Title: Arabidopsis thaliana At1g55890 – Small ribosomal subunit protein mS78 (rPPR3a)

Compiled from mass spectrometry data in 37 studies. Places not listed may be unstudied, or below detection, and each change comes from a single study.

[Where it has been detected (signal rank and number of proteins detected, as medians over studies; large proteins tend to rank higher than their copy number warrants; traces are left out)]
- cell suspension culture  rank 990 of 4800 (1 study)
- embryo  rank 960 of 1900 (1 study)
- cultured cells  rank 1400 of 3500 (3 studies, 1200 to 1700)
- mature pollen  rank 1600 of 3700 (1 study)
- leaf  rank 1800 of 4300 (1 study)
- root  rank 2400 of 6600 (5 studies, 230 to 4500)
- seedling  rank 2300 of 4300 (11 studies, middle half 1900 to 3000)
- whole plant  rank 2400 of 4800 (4 studies, 1600 to 2900)
- seed  rank 3600 of 7800 (1 study)
- shoot  rank 4000 of 6100 (2 studies, 3800 to 4100)

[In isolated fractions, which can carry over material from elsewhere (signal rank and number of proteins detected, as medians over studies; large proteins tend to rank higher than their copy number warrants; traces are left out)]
- cell suspension culture, soluble fraction  rank 580 of 6000 (1 study)
- cultured cells, clathrin-coated vesicles  rank 440 of 3400 (1 study)

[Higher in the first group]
- leaves of mature rosette of Arabidopsis thaliana; ciaf1-1 mutant vs wild type Col-0: 1.4-fold (n=2)
- seeds of Arabidopsis thaliana accession Col-0; imbibed (48 h) vs after-ripened seeds, monosomal fraction: 2.9-fold (n=3)
- seeds of Arabidopsis thaliana accession Col-0; imbibed (48 h) vs freshly harvested seeds, polysomal fraction: 24-fold (n=3)
- seeds of Arabidopsis thaliana accession Cvi-0; imbibed (48 h) vs after-ripened seeds, monosomal fraction: 2.1-fold (n=3)
- 8-day-old dark-grown seedlings of Arabidopsis thaliana; lon1-1 mutant vs wild type Col-0: 1.8-fold (n=3)

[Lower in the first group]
- seeds of Arabidopsis thaliana accession Cvi-0 vs seeds of Arabidopsis thaliana accession Col-0; Cvi-0 vs Col-0, imbibed seeds, monosomal fraction: 1.7-fold (n=3)
- whole seedlings of Arabidopsis thaliana Col-0 grown 3 days in the dark; 24 h white light vs 0 h (etiolated): 1.6-fold (n=3)
- whole seedlings of Arabidopsis thaliana Col-0 grown 3 days in the dark; 48 h white light vs 0 h (etiolated): 1.7-fold (n=3)
- whole seedlings of Arabidopsis thaliana Col-0 grown 3 days in the dark; 72 h white light vs 0 h (etiolated): 2.5-fold (n=3)
- whole seedlings of Arabidopsis thaliana Col-0 grown 3 days in the dark; 96 h white light vs 0 h (etiolated): 2.1-fold (n=3)
- Arabidopsis thaliana plants; nitrogen starvation vs control with nitrogen, in atg7 knockout: 1.7-fold (n=4)

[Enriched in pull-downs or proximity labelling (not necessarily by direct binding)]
- oligo(dT) RNA interactome capture pull-downs from leaves of mature Arabidopsis thaliana Col-0 plants; UV crosslinked vs non-crosslinked oligo(dT) capture: quantified only in UV crosslinked (n=4)
- anti-HA pull-downs from mitochondria purified from Arabidopsis thaliana; mtIF3-HA pull-down vs wild-type control pull-down: 39-fold (n=2)
- streptavidin pull-downs of mitochondria from Arabidopsis thaliana root cell cultures; MTF BirA mitochondrial pull-down vs wild-type control pull-down: 2.3-fold (n=3)
- mRACE affinity purifications from Arabidopsis thaliana root cultures; mRACE pull-down of MTF-labelled mitochondria vs wild-type negative control, root cultures: 2.4-fold (n=3)
- AtGRP7 RNA-bait pull-downs from nuclear protein extract of Arabidopsis thaliana seedlings vs empty-bead pull-downs from nuclear protein extract of Arabidopsis thaliana seedlings; AtGRP7 RNA bait pull-down vs empty beads: 110-fold (n=4)
- shoots of 3-week-old Arabidopsis thaliana seedlings; 5PCP-InsP5 bead pull-down vs control beads: quantified only in InsP7 analog beads (n=2)